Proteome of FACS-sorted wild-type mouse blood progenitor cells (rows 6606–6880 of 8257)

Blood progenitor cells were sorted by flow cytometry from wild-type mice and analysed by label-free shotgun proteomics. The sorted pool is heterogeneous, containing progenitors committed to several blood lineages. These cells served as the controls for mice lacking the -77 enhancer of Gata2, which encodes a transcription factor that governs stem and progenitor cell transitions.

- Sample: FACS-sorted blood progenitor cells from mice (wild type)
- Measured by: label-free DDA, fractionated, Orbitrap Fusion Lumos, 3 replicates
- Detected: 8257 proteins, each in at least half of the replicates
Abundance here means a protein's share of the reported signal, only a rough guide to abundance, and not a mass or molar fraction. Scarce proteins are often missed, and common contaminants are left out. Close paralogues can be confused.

SKA complex subunit 2 (Ska2) [Q9CR46]: 3 ppm; Transmembrane protein 120A (Tmem120a) [Q8C1E7]: 3 ppm; Tartrate-resistant acid phosphatase type 5 (Acp5) [Q05117]: 3 ppm; Small integral membrane protein 12 (Smim12) [Q78RX3]: 3 ppm; Probable E3 ubiquitin-protein ligase DTX2 (Dtx2) [Q8R3P2]: 3 ppm; MSL complex subunit 3 (Msl3) [Q9WVG9]: 3 ppm; Protein lin-37 homolog (Lin37) [Q9D8N6]: 3 ppm; Protein FAM185A (Fam185a) [Q7TPD2]: 3 ppm; Centromere protein X (Cenpx) [Q8C4X1]: 3 ppm; Ecotropic viral integration site 5 protein (Evi5) [P97366]: 3 ppm; Thyroid transcription factor 1-associated protein 26 (Ccdc59) [Q8R2N0]: 3 ppm; Serine/threonine-protein kinase MRCK alpha (Cdc42bpa) [Q3UU96]: 3 ppm; Bridging integrator 3 (Bin3) [Q9JI08]: 3 ppm; Polyunsaturated fatty acid lipoxygenase ALOX15 (Alox15) [P39654]: 3 ppm; Poly(rC)-binding protein 3 (Pcbp3) [P57722]: 3 ppm; Rab11 family-interacting protein 5 (Rab11fip5) [Q8R361]: 3 ppm; KICSTOR complex protein SZT2 (Szt2) [A2A9C3]: 3 ppm; Rho guanine nucleotide exchange factor 10-like protein (Arhgef10l) [A2AWP8]: 3 ppm; Endonuclease domain-containing 1 protein (Endod1) [Q8C522]: 3 ppm; Granulocyte colony-stimulating factor receptor (Csf3r) [P40223]: 2.9 ppm; Ubiquitin-like protein ISG15 (Isg15) [Q64339]: 2.9 ppm; Centrosomal protein of 57 kDa (Cep57) [Q8CEE0]: 2.9 ppm; Zinc finger CCHC-type and RNA-binding motif-containing protein 1 (Zcrb1) [Q9CZ96]: 2.9 ppm; Bcl2-associated agonist of cell death (Bad) [Q61337]: 2.9 ppm; Pleckstrin homology domain-containing family H member 2 (Plekhh2) [Q8C115]: 2.9 ppm; Homocysteine-responsive endoplasmic reticulum-resident ubiquitin-like domain member 1 protein (Herpud1) [Q9JJK5]: 2.9 ppm; UPF0561 protein C2orf68 homolog (Q149G0): 2.9 ppm.
F-box/LRR-repeat protein 20 (Fbxl20) [Q9CZV8]: 2.9 ppm; E3 ubiquitin-protein ligase rififylin (Rffl) [Q6ZQM0]: 2.9 ppm; Uncharacterized protein KIAA0930 homolog (5031439G07Rik) [Q3UE31]: 2.9 ppm; Interferon alpha/beta receptor 2 (Ifnar2) [O35664]: 2.9 ppm; Protein Jade-1 (Jade1) [Q6ZPI0]: 2.9 ppm; T-cell-specific guanine nucleotide triphosphate-binding protein 1 (Tgtp1/Tgtp2) [Q62293]: 2.9 ppm; Cyclin-Y (Ccny) [Q8BGU5]: 2.9 ppm; SEC14-like protein 1 (Sec14l1) [A8Y5H7]: 2.9 ppm; Hydrocephalus-inducing protein (Hydin) [Q80W93]: 2.9 ppm; Bcl-2-like protein 1 (Bcl2l1) [Q64373]: 2.9 ppm; Protein-glucosylgalactosylhydroxylysine glucosidase (Pgghg) [Q8BP56]: 2.9 ppm; Abl interactor 2 (Abi2) [P62484]: 2.9 ppm; Autophagy-related protein 13 (Atg13) [Q91YI1]: 2.9 ppm; Beta-chimaerin (Chn2) [Q80XD1]: 2.9 ppm; SNF-related serine/threonine-protein kinase (Snrk) [Q8VDU5]: 2.9 ppm; Purine nucleoside phosphorylase LACC1 (Lacc1) [Q8BZT9]: 2.9 ppm; 1-acylglycerol-3-phosphate O-acyltransferase ABHD5 (Abhd5) [Q9DBL9]: 2.9 ppm; UPF0598 protein C8orf82 homolog (Q8VE95): 2.9 ppm; tRNA-uridine aminocarboxypropyltransferase 1 (Dtwd1) [Q9D8U7]: 2.9 ppm; NAD-capped RNA hydrolase NUDT12 (Nudt12) [Q9DCN1]: 2.9 ppm; Diacylglycerol O-acyltransferase 1 (Dgat1) [Q9Z2A7]: 2.9 ppm; Lactadherin (Mfge8) [P21956]: 2.9 ppm; Solute carrier family 15 member 4 (Slc15a4) [Q91W98]: 2.9 ppm; Leucine-zipper-like transcriptional regulator 1 (Lztr1) [Q9CQ33]: 2.9 ppm; Heme oxygenase 1 (Hmox1) [P14901]: 2.9 ppm; Zinc finger protein 518B (Znf518b) [B2RRE4]: 2.9 ppm; Centromere protein T (Cenpt) [Q3TJM4]: 2.9 ppm.
Ninjurin-1 (Ninj1) [O70131]: 2.9 ppm; Protein strawberry notch homolog 2 (Sbno2) [Q7TNB8]: 2.8 ppm; SMC5-SMC6 complex localization factor protein 1 (Slf1) [Q8R3P9]: 2.8 ppm; Cytosolic 10-formyltetrahydrofolate dehydrogenase (Aldh1l1) [Q8R0Y6]: 2.8 ppm; C2H2-type domain-containing protein (Zfp395) [Q3U227]: 2.8 ppm; BET1-like protein (Bet1l) [O35153]: 2.8 ppm; Ribonuclease P/MRP protein subunit POP5 (Pop5) [Q9DB28]: 2.8 ppm; Volume-regulated anion channel subunit LRRC8D (Lrrc8d) [Q3TI70]: 2.8 ppm; Golgin-45 (Blzf1) [Q8R2X8]: 2.8 ppm; Choline kinase alpha (Chka) [O54804]: 2.8 ppm; Smoothelin (Smtn) [Q921U8]: 2.8 ppm; Peroxisome biogenesis factor 10 (Pex10) [B1AUE5]: 2.8 ppm; LysM and putative peptidoglycan-binding domain-containing protein 2 (Lysmd2) [Q9D7V2]: 2.8 ppm; Ceramide glucosyltransferase (Ugcg) [O88693]: 2.8 ppm; Prostate tumor-overexpressed gene 1 protein homolog (Ptov1) [Q91VU8]: 2.8 ppm; [F-actin]-monooxygenase MICAL3 (Mical3) [Q8CJ19]: 2.8 ppm; Protein FAM118A (Fam118a) [Q91YN1]: 2.8 ppm; Biotinidase (Btd) [Q8CIF4]: 2.8 ppm; Carboxypeptidase Q (Cpq) [Q9WVJ3]: 2.8 ppm; Transforming growth factor beta regulator 1 (Tbrg1) [Q3UB74]: 2.8 ppm; Dimethyladenosine transferase 2, mitochondrial (Tfb2m) [Q3TL26]: 2.8 ppm; Thioredoxin domain-containing protein 16 (Txndc16) [Q7TN22]: 2.8 ppm; Zinc finger protein 431 (Znf431) [E9QAG8]: 2.8 ppm; SPRY domain containing 3 (Spryd3) [E9Q9B3]: 2.8 ppm; Methylmalonic aciduria type A homolog, mitochondrial (Mmaa) [Q8C7H1]: 2.8 ppm; Adhesion G protein-coupled receptor E1 (Adgre1) [Q61549]: 2.8 ppm; Thrombopoietin receptor (Mpl) [Q08351]: 2.8 ppm.
Lipoma-preferred partner homolog (Lpp) [Q8BFW7]: 2.8 ppm; NAD-dependent protein deacetylase sirtuin-3 (Sirt3) [Q8R104]: 2.8 ppm; Glutathione peroxidase 3 (Gpx3) [P46412]: 2.8 ppm; Cilia- and flagella-associated protein 97 (Cfap97) [Q6ZPR1]: 2.8 ppm; Zinc finger protein 748 (Zfp748) [Q7TPL6]: 2.8 ppm; Zinc finger and BTB domain-containing protein 9 (Zbtb9) [Q8CDC7]: 2.8 ppm; Protein fem-1 homolog C (Fem1c) [Q8CEF1]: 2.7 ppm; Acyloxyacyl hydrolase (Aoah) [O35298]: 2.7 ppm; FERM, ARHGEF and pleckstrin domain-containing protein 1 (Farp1) [F8VPU2]: 2.7 ppm; BLOC-3 complex member HPS4 (Hps4) [Q99KG7]: 2.7 ppm; Gem-associated protein 8 (Gemin8) [Q8BHE1]: 2.7 ppm; Speckle-type POZ protein (Spop) [Q6ZWS8]: 2.7 ppm; Serine protease 57 (Prss57) [Q14B24]: 2.7 ppm; Fanconi anemia group G protein homolog (Fancg) [Q9EQR6]: 2.7 ppm; Nuclear distribution protein nudE-like 1 (Ndel1) [Q9ERR1]: 2.7 ppm; BTB/POZ domain-containing protein KCTD5 (Kctd5) [Q8VC57]: 2.7 ppm; Regulator of G-protein signaling 3 (Rgs3) [Q9DC04]: 2.7 ppm; Ski-like protein (Skil) [Q60665]: 2.7 ppm; Trimethyllysine dioxygenase, mitochondrial (Tmlhe) [Q91ZE0]: 2.7 ppm; Transcription factor E4F1 (E4f1) [Q8CCE9]: 2.7 ppm; NPC intracellular cholesterol transporter 1 (Npc1) [O35604]: 2.7 ppm; snRNA-activating protein complex subunit 2 (Snapc2) [Q91XA5]: 2.7 ppm; Rab GTPase-activating protein 1-like (Rabgap1l) [A6H6A9]: 2.7 ppm; Uncharacterized protein C9orf40 homolog (D030056L22Rik) [Q8VCE4]: 2.7 ppm; Regulator of G-protein signaling 12 (Rgs12) [Q8CGE9]: 2.7 ppm; Small ribosomal subunit protein bS18m (Mrps18c) [Q8R2L5]: 2.7 ppm; 1-acyl-sn-glycerol-3-phosphate acyltransferase alpha (Agpat1) [O35083]: 2.7 ppm.
Neurogenic locus notch homolog protein 1 (Notch1) [Q01705]: 2.7 ppm; Centlein (Cntln) [A2AM05]: 2.7 ppm; tRNA (adenine(37)-N6)-methyltransferase (Trmo) [Q562D6]: 2.7 ppm; Inhibitor of nuclear factor kappa-B kinase subunit epsilon (Ikbke) [Q9R0T8]: 2.7 ppm; Torsin-4A (Tor4a) [Q8BH02]: 2.7 ppm; NLR family CARD domain-containing protein 4 (Nlrc4) [Q3UP24]: 2.7 ppm; RAB6A-GEF complex partner protein 2 (Rgp1) [Q8BHT7]: 2.7 ppm; E3 ubiquitin-protein ligase TRIM34A (Trim34a/Trim34b) [Q99PP6]: 2.7 ppm; Mitochondrial translation release factor in rescue (Mtrfr) [Q80VP5]: 2.7 ppm; Methylsterol monooxygenase 1 (Msmo1) [Q9CRA4]: 2.7 ppm; E3 ubiquitin-protein ligase Topors (Topors) [Q80Z37]: 2.7 ppm; Zinc finger protein 335 (Znf335) [A2A5K6]: 2.7 ppm; SS18-like protein 2 (Ss18l2) [Q9D174]: 2.7 ppm; Serine/threonine-protein kinase LATS1 (Lats1) [Q8BYR2]: 2.7 ppm; Retinoblastoma-associated protein (Rb1) [P13405]: 2.7 ppm; Ankyrin repeat domain-containing protein 39 (Ankrd39) [Q9D2X0]: 2.7 ppm; RNA-binding protein 48 (Rbm48) [Q8K2X2]: 2.7 ppm; Ankyrin repeat and SOCS box protein 3 (Asb3) [Q9WV72]: 2.7 ppm; NCK-interacting protein with SH3 domain (Nckipsd) [Q9ESJ4]: 2.7 ppm; Sulfide:quinone oxidoreductase, mitochondrial (Sqor) [Q9R112]: 2.7 ppm; Zinc finger protein 511 (Znf511) [Q6P0X2]: 2.7 ppm; Nuclear autoantigen Sp-100 (Sp100) [O35892]: 2.7 ppm; Acetyl-coenzyme A transporter 1 (Slc33a1) [Q99J27]: 2.7 ppm; Histone-lysine N-methyltransferase SETD5 (Setd5) [Q5XJV7]: 2.7 ppm; Band 4.1-like protein 3 (Epb41l3) [Q9WV92]: 2.7 ppm; Transcription factor JunD (Jund) [P15066]: 2.7 ppm; SH3 and PX domain-containing protein 2A (Sh3pxd2a) [O89032]: 2.7 ppm.
KH domain-containing, RNA-binding, signal transduction-associated protein 3 (Khdrbs3) [Q9R226]: 2.7 ppm; Chromodomain-helicase-DNA-binding protein 6 (Chd6) [A3KFM7]: 2.7 ppm; Rho GTPase-activating protein 31 (Arhgap31) [A6X8Z5]: 2.6 ppm; Ectonucleoside triphosphate diphosphohydrolase 5 (Entpd5) [Q9WUZ9]: 2.6 ppm; E3 ubiquitin-protein ligase TRAIP (Traip) [Q8VIG6]: 2.6 ppm; Phospholipase A2 (Gm28042) [B7ZCM9]: 2.6 ppm; Centromere protein N (Cenpn) [Q9CZW2]: 2.6 ppm; Neutral alpha-glucosidase C (Ganc) [Q8BVW0]: 2.6 ppm; Serine/threonine-protein kinase ULK1 (Ulk1) [O70405]: 2.6 ppm; Interferon regulatory factor 9 (Irf9) [Q61179]: 2.6 ppm; Anaphase-promoting complex subunit 11 (Anapc11) [Q9CPX9]: 2.6 ppm; Exostosin-like 2 (Extl2) [Q9ES89]: 2.6 ppm; Myoneurin (Mynn) [Q99MD8]: 2.6 ppm; Mitochondrial ribosome-associated GTPase 2 (Mtg2) [A2AFK4]: 2.6 ppm; Ataxin-7-like protein 3 (Atxn7l3) [A2AWT3]: 2.6 ppm; Tetratricopeptide repeat protein 39C (Ttc39c) [Q8VE09]: 2.6 ppm; Zinc finger protein 271 (Zfp273) [F6UQD0]: 2.6 ppm; CDAN1-interacting nuclease 1 (Cdin1) [Q3U4G0]: 2.6 ppm; Cap-specific mRNA (nucleoside-2'-O-)-methyltransferase 2 (Cmtr2) [Q8BWQ4]: 2.6 ppm; tRNA-dihydrouridine(20a/20b) synthase [NAD(P)+]-like (Dus4l) [Q32M08]: 2.6 ppm; Transcription termination factor 3, mitochondrial (Mterf3) [Q8R3J4]: 2.6 ppm; Leukocyte receptor cluster member 1 homolog (Leng1) [Q9DB98]: 2.6 ppm; Phosphatidylinositol glycan anchor biosynthesis, class G (Pigg) [D3Z4I0]: 2.6 ppm; Unc-13 homolog B (Unc13b) [A0A140LJ69]: 2.6 ppm; Delta(24)-sterol reductase (Dhcr24) [Q8VCH6]: 2.6 ppm; Protein PIMREG (Pimreg) [Q8BFY7]: 2.6 ppm; Hydroxymethylglutaryl-CoA synthase, mitochondrial (Hmgcs2) [P54869]: 2.6 ppm.
Ras-related protein Rab-22A (Rab22a) [P35285]: 2.6 ppm; Transmembrane protein 106B (Tmem106b) [Q80X71]: 2.6 ppm; TBC1 domain family member 7 (Tbc1d7) [Q9D0K0]: 2.6 ppm; 3-keto-steroid reductase/17-beta-hydroxysteroid dehydrogenase 7 (Hsd17b7) [O88736]: 2.6 ppm; Ras-related protein Rab-12 (Rab12) [P35283]: 2.6 ppm; Transcription factor 4 (Tcf4) [Q60722]: 2.6 ppm; E3 ubiquitin-protein ligase TRAF7 (Traf7) [Q922B6]: 2.6 ppm; Transmembrane protein 237 (Tmem237) [Q3V0J1]: 2.6 ppm; Krueppel-like factor 3 (Klf3) [Q60980]: 2.6 ppm; Intraflagellar transport protein 81 homolog (Ift81) [O35594]: 2.6 ppm; Corepressor interacting with RBPJ 1 (Cir1) [Q9DA19]: 2.6 ppm; DNA-3-methyladenine glycosylase (Mpg) [Q04841]: 2.6 ppm; Hyccin 2 (Hycc2) [Q8C729]: 2.6 ppm; Zfp180 protein (Zfp180) [Q6P407]: 2.6 ppm; Cysteine-rich DPF motif domain-containing protein 1 (Cdpf1) [Q8R3A2]: 2.6 ppm; Ankyrin repeat and BTB/POZ domain-containing protein 1 (Abtb1) [Q99LJ2]: 2.6 ppm; Molybdopterin synthase catalytic subunit (Mocs2) [Q9Z223]: 2.6 ppm; Transmembrane protein 176B (Tmem176b) [Q9R1Q6]: 2.6 ppm; UBX domain-containing protein 2A (Ubxn2a) [Q99KJ0]: 2.6 ppm; Cytochrome c oxidase assembly protein COX19 (Cox19) [Q8K0C8]: 2.6 ppm; Nuclear factor 1 X-type (Nfix) [P70257]: 2.6 ppm; Cyclin-dependent kinase 16 (Cdk16) [Q04735]: 2.6 ppm; Polypeptide N-acetylgalactosaminyltransferase 3 (Galnt3) [P70419]: 2.5 ppm; DNA repair protein RAD51 homolog 3 (Rad51c) [Q924H5]: 2.5 ppm; ADP-ribosylation factor-like protein 15 (Arl15) [Q8BGR6]: 2.5 ppm; Inositol polyphosphate-4-phosphatase type I A (Inpp4a) [Q9EPW0]: 2.5 ppm; E3 ubiquitin-protein ligase TRIM11 (Trim11) [Q99PQ2]: 2.5 ppm.
DDB1- and CUL4-associated factor 4 (Dcaf4) [Q99LF7]: 2.5 ppm; Zinc finger protein 414 (Znf414) [Q9DCK4]: 2.5 ppm; Vezatin (Vezt) [Q3ZK22]: 2.5 ppm; Selenoprotein N (Selenon) [D3Z2R5]: 2.5 ppm; Manganese-dependent ADP-ribose/CDP-alcohol diphosphatase (Adprm) [Q99KS6]: 2.5 ppm; Phospholipid phosphatase-related protein type 3 (Plppr3) [Q7TPB0]: 2.5 ppm; ATP-dependent RNA helicase DHX58 (Dhx58) [Q99J87]: 2.5 ppm; Probable E3 ubiquitin-protein ligase IRF2BPL (Irf2bpl) [Q8K3X4]: 2.5 ppm; Telomerase protein component 1 (Tep1) [P97499]: 2.5 ppm; Exostosin-2 (Ext2) [P70428]: 2.5 ppm; Sentrin-specific protease 5 (Senp5) [Q6NXL6]: 2.5 ppm; Mitochondrial fission regulator 2 (Mtfr2) [Q8VED8]: 2.5 ppm; KICSTOR complex protein kaptin (Kptn) [Q8VCX6]: 2.5 ppm; Katanin p60 ATPase-containing subunit A-like 1 (Katnal1) [Q8K0T4]: 2.5 ppm; Decapping and exoribonuclease protein (Dxo) [O70348]: 2.5 ppm; CD27 antigen (Cd27) [P41272]: 2.5 ppm; Zinc finger protein Pegasus (Ikzf5) [Q8BU00]: 2.5 ppm; Zinc finger protein 691 (Znf691) [Q3TDE8]: 2.5 ppm; Sodium/potassium-transporting ATPase subunit beta-1 (Atp1b1) [P14094]: 2.5 ppm; ADP-ribosylation factor-like protein 11 (Arl11) [Q6P3A9]: 2.5 ppm; Tectonin beta-propeller repeat containing 2 (Tecpr2) [Q3UH45]: 2.5 ppm; RUN and FYVE domain-containing protein 2 (Rufy2) [Q8R4C2]: 2.5 ppm; MIF4G domain-containing protein (Mif4gd) [Q3UBZ5]: 2.5 ppm; ADP-ribosylation factor-like protein 6 (Arl6) [O88848]: 2.5 ppm; Integrin beta-7 (Itgb7) [P26011]: 2.5 ppm; Deubiquitinase DESI2 (Desi2) [Q9D291]: 2.5 ppm; Beta-synuclein (Sncb/Sncg) [Q91ZZ3]: 2.5 ppm.
Ras-related protein Rab-33B (Rab33b) [O35963]: 2.5 ppm; Charged multivesicular body protein 6 (Chmp6) [B1AZ42]: 2.5 ppm; LRAT domain containing 1 (Lratd2) [D3YXJ5]: 2.5 ppm; Pro-cathepsin H (Ctsh) [P49935]: 2.5 ppm; 18S rRNA aminocarboxypropyltransferase (Tsr3) [Q5HZH2]: 2.5 ppm; Scm-like with four MBT domains protein 1 (Sfmbt1) [Q9JMD1]: 2.5 ppm; Kinesin-like protein KIF24 (Kif24) [Q6NWW5]: 2.5 ppm; SID1 transmembrane family member 2 (Sidt2) [Q8CIF6]: 2.5 ppm; Testis-specific Y-encoded-like protein 1 (Tspyl1) [O88852]: 2.5 ppm; GRB2-associated-binding protein 1 (Gab1) [Q9QYY0]: 2.5 ppm; Retinol dehydrogenase 12 (Rdh12) [Q8BYK4]: 2.5 ppm; Interleukin-1 receptor accessory protein (Il1rap) [Q61730]: 2.5 ppm; Tripartite motif-containing protein 30A (Trim30a) [P15533]: 2.5 ppm; Receptor expression-enhancing protein 3 (Reep3) [Q99KK1]: 2.5 ppm; Lysine-specific demethylase 4B (Kdm4b) [Q91VY5]: 2.5 ppm; Protein lyl-1 (Lyl1) [P27792]: 2.5 ppm; NHL repeat-containing protein 3 (Nhlrc3) [Q8CCH2]: 2.5 ppm; Coiled-coil domain-containing protein 85C (Ccdc85c) [E9Q6B2]: 2.5 ppm; DNA annealing helicase and endonuclease ZRANB3 (Zranb3) [Q6NZP1]: 2.5 ppm; Ras-interacting protein 1 (Rasip1) [Q3U0S6]: 2.5 ppm; Acyl-Coenzyme A dehydrogenase family, member 12 (Acad12) [D3Z7X0]: 2.5 ppm; Transmembrane protein 126A (Tmem126a) [Q9D8Y1]: 2.4 ppm; Optic atrophy 3 protein homolog (Opa3) [Q505D7]: 2.4 ppm; Nuclear factor of activated T-cells, cytoplasmic 2 (Nfatc2) [Q60591]: 2.4 ppm; Transmembrane protein with metallophosphoesterase domain (Tmppe) [D3Z286]: 2.4 ppm; Guanine nucleotide-binding protein subunit alpha-11 (Gna11) [P21278]: 2.4 ppm; Suppressor APC domain-containing protein 2 (Sapcd2) [Q9D818]: 2.4 ppm.
Disintegrin and metalloproteinase domain-containing protein 15 (Adam15) [O88839]: 2.4 ppm; Steryl-sulfatase (Sts) [P50427]: 2.4 ppm; Sentrin-specific protease 8 (Senp8) [Q9D2Z4]: 2.4 ppm; ORM1-like protein 2 (Ormdl2) [Q9CQZ0]: 2.4 ppm; Coiled-coil domain-containing protein 28B (Ccdc28b) [Q8CEG5]: 2.4 ppm; Inactive rhomboid protein 2 (Rhbdf2) [Q80WQ6]: 2.4 ppm; GPI-anchor transamidase component PIGU (Pigu) [Q8K358]: 2.4 ppm; Tubulin epsilon chain (Tube1) [Q9D6T1]: 2.4 ppm; IQ domain-containing protein E (Iqce) [Q6PCQ0]: 2.4 ppm; PH and SEC7 domain-containing protein 3 (Psd3) [Q2PFD7]: 2.4 ppm; Metallo-beta-lactamase domain-containing protein 1 (Mblac1) [Q8BWY4]: 2.4 ppm; Trafficking protein particle complex subunit 6A (Trappc6a) [Q78XR0]: 2.4 ppm; Calcium release-activated calcium channel protein 1 (Orai1) [Q8BWG9]: 2.4 ppm; DNA repair and recombination protein RAD54B (Rad54b) [Q6PFE3]: 2.4 ppm; Adenylate kinase isoenzyme 1 (Ak1) [Q9R0Y5]: 2.4 ppm; Cyclic AMP-dependent transcription factor ATF-6 beta (Atf6b) [O35451]: 2.4 ppm; MPN domain-containing protein (Mpnd) [Q3TV65]: 2.4 ppm; Voltage-dependent L-type calcium channel subunit beta-2 (Cacnb2) [Q8CC27]: 2.4 ppm; Mitochondrial dynamics protein MID51 (Mief1) [Q8BGV8]: 2.4 ppm; Sialic acid-binding Ig-like lectin 12 (Siglec12) [Q91Y57]: 2.4 ppm; Formin-binding protein 1-like (Fnbp1l) [Q8K012]: 2.4 ppm; Carbonic anhydrase 13 (Ca13) [Q9D6N1]: 2.4 ppm; Axin-1 (Axin1) [O35625]: 2.4 ppm; Transmembrane protein 59 (Tmem59) [Q9QY73]: 2.4 ppm; Zinc finger protein 213 (Zfp213) [Q3UGD5]: 2.4 ppm; Zinc finger E-box-binding homeobox 1 (Zeb1) [Q64318]: 2.4 ppm; Aldehyde dehydrogenase family 3 member B1 (Aldh3b1/Aldh3b3) [Q80VQ0]: 2.4 ppm.
Cystatin A family member 3 (Csta3) [Q6IE28]: 2.4 ppm; Transmembrane channel-like protein 8 (Tmc8) [Q7TN58]: 2.4 ppm; Cytoplasmic dynein 2 intermediate chain 1 (Dync2i1) [Q8C761]: 2.4 ppm; Protein ABHD15 (Abhd15) [Q5F2F2]: 2.4 ppm; Nucleoside diphosphate kinase 6 (Nme6) [O88425]: 2.4 ppm.